**Saccharomyces cerevisiae HEL2, E3 ubiquitin-protein ligase HEL2**

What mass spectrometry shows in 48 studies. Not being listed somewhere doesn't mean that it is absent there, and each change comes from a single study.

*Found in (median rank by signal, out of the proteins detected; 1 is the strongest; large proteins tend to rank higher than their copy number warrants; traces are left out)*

  cultured cells — no. 1700 of 3700 (42 studies, middle half 1300 to 2200)

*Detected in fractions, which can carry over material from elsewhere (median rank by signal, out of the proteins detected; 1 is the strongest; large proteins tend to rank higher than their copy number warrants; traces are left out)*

  cultured cells, crude membranes — no. 310 of 3500 (1 study)
  cultured cells, carbonate-washed membranes — no. 580 of 2900 (1 study)
  cultured cells, chromatin — no. 840 of 4000 (1 study)

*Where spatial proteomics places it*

  cytosol — yeast cells
  nucleus (UniProt gives cytoplasm) — yeast cells

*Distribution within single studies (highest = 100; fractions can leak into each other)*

  fractions of cultured cells: crude membranes 100, carbonate-washed membranes 67, whole 41, ER membranes, Rtn1 immunoisolation 24
  fractions of cultured cells: 30 kDa filter retentate 100, 50 kDa filter retentate 55, 100 kDa filter retentate 44
  fractions of cultured cells: 78,000 g pellet 100, 24,000 g pellet 90, 12,000 g pellet 56, 1,000 g pellet 53, down to cytosol 28

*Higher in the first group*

  nitrogen limitation (C/N 50) vs carbon limitation, in Saccharomyces cerevisiae chemostat cultures at dilution rate 0.2 per hour: 2.2× (n=2)

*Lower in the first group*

  tunicamycin (4 h) vs untreated, in wild-type Saccharomyces cerevisiae cells grown in SCD medium: 1.6× (n=4)

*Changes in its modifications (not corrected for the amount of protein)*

  S362 phosphorylation (Q05580): rapamycin for 1 h vs untreated, in npr1 deletion cells, in Saccharomyces cerevisiae cells grown in synthetic dextrose complete medium: 1.5× higher (n=3)
  S362 phosphorylation (Q05580): nitrogen starvation vs exponential growth, wild type, in Saccharomyces cerevisiae wild-type cells grown in synthetic dextrose complete medium: 1.7× higher (n=6)
  S4 phosphorylation (Q05580): nitrogen starvation vs exponential growth, wild type, in Saccharomyces cerevisiae wild-type cells grown in synthetic dextrose complete medium: 1.6× lower (n=6)
  S503 phosphorylation (Q05580): nitrogen starvation vs exponential growth, wild type, in Saccharomyces cerevisiae wild-type cells grown in synthetic dextrose complete medium: 2.4× higher (n=6)
  S53 phosphorylation (Q05580): starvation vs exponential growth, in Saccharomyces cerevisiae BY4741 cells: 4.4× higher (n=2)
  S546 phosphorylation (Q05580): nitrogen starvation vs exponential growth, wild type, in Saccharomyces cerevisiae wild-type cells grown in synthetic dextrose complete medium: 2.1× higher (n=6)
  S557 phosphorylation (Q05580): nitrogen starvation vs exponential growth, wild type, in Saccharomyces cerevisiae wild-type cells grown in synthetic dextrose complete medium: 6.2× lower (n=6)
  S560 phosphorylation (Q05580): nitrogen starvation vs exponential growth, wild type, in Saccharomyces cerevisiae wild-type cells grown in synthetic dextrose complete medium: 1.9× lower (n=6)
  T10 phosphorylation (Q05580): nitrogen starvation vs exponential growth, wild type, in Saccharomyces cerevisiae wild-type cells grown in synthetic dextrose complete medium: 1.8× lower (n=6)
  T530 phosphorylation (Q05580): nitrogen starvation vs exponential growth, wild type, in Saccharomyces cerevisiae wild-type cells grown in synthetic dextrose complete medium: 56× higher (n=6)